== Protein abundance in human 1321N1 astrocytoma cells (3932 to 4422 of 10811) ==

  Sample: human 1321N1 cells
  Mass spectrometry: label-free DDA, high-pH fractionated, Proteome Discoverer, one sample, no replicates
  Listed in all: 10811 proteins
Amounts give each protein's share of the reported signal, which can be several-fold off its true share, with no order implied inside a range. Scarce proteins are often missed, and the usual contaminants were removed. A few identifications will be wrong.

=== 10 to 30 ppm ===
  AAR2
  ABCB6
  ABT1
  ACBD5
  ACBD6
  ACOX3
  ACSF2
  ACSF3
  ACSL5
  ADAM15
  ADGRL2
  AFF4
  AGO1
  AHDC1
  AIFM2
  ALDH1L1
  ALDH6A1
  ALG6
  ALX1
  ANAPC5
  ANKIB1
  ANO6
  ANXA8
  AP1S2
  AP2S1
  ARAF
  ARB2A
  ARF5
  ARHGAP11A
  ARMC1
  ARMC9
  ARRB2
  ASAH1
  ASCC2
  ATAD5
  ATOX1
  AURKA
  AVL9
  BAIAP2L1
  BCKDHA
  BCL2L13
  BCOR
  BET1
  BLM
  BLTP3B
  BRD1
  BRD7
  C12orf57
  C17orf75
  C1orf50
  C8orf82
  CADPS2
  CASP1
  CASP6
  CASP9
  CBLL1
  CBX8
  CCPG1
  CD46
  CDC37L1
  CDC7
  CDIPT
  CDK7
  CDKAL1
  CDR2L
  CEP170B
  CEP192
  CEP350
  CHD7
  CHMP1B
  CHMP6
  CHN1
  CISD1
  CIZ1
  CKAP2L
  CKMT1A
  CLK3
  CLN6
  CLP1
  CLPTM1L
  CMSS1
  CNOT4
  CNOT7
  CNPY4
  COBLL1
  COMMD10
  COMMD4
  COMMD8
  COQ5
  COX7C
  CPPED1
  CPTP
  CRELD1
  CROT
  CRTC2
  CTH
  CTNNAL1
  CTU1
  CTU2
  CWC25
  CYP51A1
  DAGLB
  DDX59
  DENND10
  DERL1
  DGCR8
  DGKA
  DHTKD1
  DHX35
  DIPK2A
  DNAAF10
  DNAJC1
  DNAJC5
  DROSHA
  DTNBP1
  DUSP11
  DYNC2H1
  DYNC2I2
  DYNLT1
  EDRF1
  EGLN1
  EHHADH
  EIF1AD
  EIF1AX
  EIF4EBP1
  EMC3
  EMSY
  ENOPH1
  ENPP1
  EOGT
  EPM2AIP1
  ERCC3
  ERCC4
  ERF
  ERGIC3
  ERI3
  EXOC6
  FABP5
  FADD
  FADS1
  FAM32A
  FASTKD5
  FBLIM1
  FBXO7
  FCGBP
  FLYWCH2
  FOSL1
  FOXC2
  FOXRED1
  FTL
  GATB
  GATD1
  GEMIN6
  GET4
  GFPT2
  GGA2
  GID8
  GJA1
  GLB1
  GLE1
  GLUL
  GMEB1
  GMFB
  GMIP
  GOLM2
  GPN3
  GPNMB
  GPSM1
  GRK6
  GTF2E1
  GTF2E2
  GTF2H1
  GTF2H3
  GTSE1
  GUF1
  GULP1
  HAGH
  HAUS2
  HDAC3
  HEATR3
  HINT2
  HMG20A
  HPS5
  HSPB6
  HTATIP2
  ID1
  IFI35
  IFRD2
  IL7R
  INPP1
  INPP5F
  INTS11
  INTS6
  INTS8
  IQGAP2
  IREB2
  IRF3
  ISG20L2
  ITGA4
  ITM2B
  ITSN1
  KAT8
  KBTBD11
  KDM5A
  KDSR
  KHNYN
  KIF13A
  KIF3B
  KLHDC4
  KMT2D
  LAMTOR3
  LAMTOR5
  LANCL2
  LDLRAP1
  LIG4
  LIN7C
  LIN9
  LONP2
  LRP10
  LRRC42
  LRRFIP2
  LYPLA1
  LYRM4
  MAGEA12
  MAGI1
  MAGI3
  MAN2A2
  MAP3K6
  MAP3K7
  MAPKAPK2
  MBD4
  MBNL1
  MEAF6
  MEN1
  METTL14
  MGMT
  MICU2
  MID1
  MIDEAS
  MIX23
  MMADHC
  MMTAG2
  MNAT1
  MOB2
  MORC3
  MPI
  MRPL22
  MRPL28
  MRPL57
  MRPS11
  MRPS12
  MRPS14
  MRPS16
  MRTFB
  MTA3
  MTERF4
  MTMR3
  MTRR
  MYO10
  MYO19
  MYO5B
  NBEAL1
  NCKIPSD
  NDUFA3
  NDUFA8
  NDUFAF2
  NDUFB4
  NDUFB7
  NDUFC2
  NDUFS5
  NECTIN2
  NFX1
  NFYC
  NIPSNAP2
  NMI
  NOL12
  NRAS
  NSL1
  NSMCE3
  NSMCE4A
  NSUN4
  NUDT15
  NUMB
  OBI1
  ODR4
  OSBPL5
  OSGEPL1
  OSTC
  OXR1
  PAAF1
  PACS1
  PAFAH2
  PARP2
  PARP9
  PAX9
  PAXX
  PCBD1
  PCCB
  PCGF6
  PCOLCE
  PDE6D
  PDF
  PDGFRA
  PDHX
  PDXP
  PGRMC1
  PHF19
  PHF5A
  PHF8
  PHKA1
  PHKB
  PIEZO1
  PIGK
  PIP4P1
  PLA2G4A
  PLD3
  PMM1
  PNPLA2
  PNPLA8
  POGK
  POLE3
  POLG
  PPCS
  PPHLN1
  PPP3CB
  PPP4R3A
  PQBP1
  PRKAG1
  PRKCD
  PRMT7
  PRORP
  PRPF18
  PSPH
  PSRC1
  PTBP3
  PTK7
  PTPRJ
  PXK
  PYCARD
  QNG1
  QSOX1
  RAB3IL1
  RAB40C
  RAB6A
  RAD1
  RAD51
  RALGAPB
  RBCK1
  RBFOX2
  RBM47
  RCN2
  RECQL5
  RETREG2
  RFK
  RIMOC1
  RIOK1
  RNASEH2C
  RNF126
  RNF149
  ROBO1
  RPE
  RPUSD3
  RSRC1
  RSRC2
  RTF2
  RWDD4
  SAC3D1
  SAPCD2
  SCARB1
  SCD
  SCYL3
  SEMA3C
  SETDB1
  SGF29
  SIPA1
  SIRPA
  SKIC3
  SLC1A4
  SLC35B2
  SLC44A1
  SLC7A1
  SLMAP
  SMAD5
  SMAP1
  SMIM12
  SNAP23
  SNX15
  SNX8
  SORBS3
  SP110
  SPAG1
  SPECC1
  SPG7
  SQOR
  SRGAP2
  SS18
  STAMBPL1
  STAT6
  STK25
  STRIP1
  SUDS3
  SUPT4H1
  SYNJ2
  SZRD1
  TAF1
  TARBP1
  TARBP2
  TAX1BP3
  TBC1D22A
  TCF25
  TERF2
  TEX30
  TFDP1
  TGFBRAP1
  THOC7
  THTPA
  TICRR
  TMEM126A
  TMEM201
  TMEM87A
  TMSB4X
  TNFAIP2
  TNFRSF10B
  TNIP1
  TPD52
  TREX1
  TRPM4
  TRUB1
  TRUB2
  TSC1
  TSEN15
  TTC13
  TUBGCP4
  TUT4
  TXN2
  UBE2A
  UBE2R2
  UBE2V2
  UBIAD1
  UBL7
  UBQLN2
  UBR7
  UBXN4
  UEVLD
  UIMC1
  ULK3
  UQCRFS1
  URI1
  USP3
  UTP3
  UXS1
  VAMP2
  VEZF1
  VIPAS39
  VKORC1L1
  VPS25
  VPS37A
  VPS37B
  VPS41
  VPS50
  VPS72
  VRK2
  VTI1B
  WASHC2A
  WASHC3
  WDCP
  WDR45
  WDR73
  WDR76
  WRAP53
  WRN
  XIAP
  XPO4
  XRCC4
  XXYLT1
  ZBTB7A
  ZDHHC5
  ZFP91
  ZFPL1
  ZFYVE16
  ZMYM1
  ZNF106
  ZNF330
  ZNF384
  ZNF451
  ZNF462
  ZNF521
  ZNF574
  ZNF668
  ZNHIT2
  ZYG11B